== Endocannabinoids and monoacylglycerols in plasma of northern elephant seal pups late in the post-weaning fast ==

After weaning, northern elephant seal pups fast for two to three months, living on stored blubber, and they become increasingly insulin resistant. Plasma was collected six to seven weeks into the fast, just before an intravenous insulin tolerance test. A targeted assay quantified N-acylethanolamines and monoacylglycerols, endocannabinoid-related lipids that act on appetite and energy metabolism.

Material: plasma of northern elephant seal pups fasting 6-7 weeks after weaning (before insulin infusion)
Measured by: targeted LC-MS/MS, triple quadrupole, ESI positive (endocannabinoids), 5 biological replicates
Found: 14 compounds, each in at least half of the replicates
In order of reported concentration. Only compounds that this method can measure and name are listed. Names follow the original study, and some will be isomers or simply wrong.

Name	Found in
MG 18:1	5/5
MG 20:4	5/5
Stearoyl ethanolamide	5/5
Oleoylethanolamide	5/5
Palmitoylethanolamide	5/5
MG 0:0/18:2/0:0	5/5
Docosahexaenoyl ethanolamide	5/5
MG 18:2	4/5
Arachidonoyl ethanolamide	5/5
Linoleoyl ethanolamide	5/5
Docosatetraenoyl ethanolamide	5/5
Dihomo-gamma-linolenoyl ethanolamide	5/5
alpha-Linolenoyl ethanolamide	5/5
Prostaglandin F2alpha ethanolamide	4/5

MG 18:1 and MG 20:4 (2-arachidonoylglycerol) lead the panel, followed by stearoyl ethanolamide, oleoylethanolamide and palmitoylethanolamide. Anandamide is much less abundant than 2-arachidonoylglycerol. Monoacylglycerol isomers can interconvert by acyl migration during handling.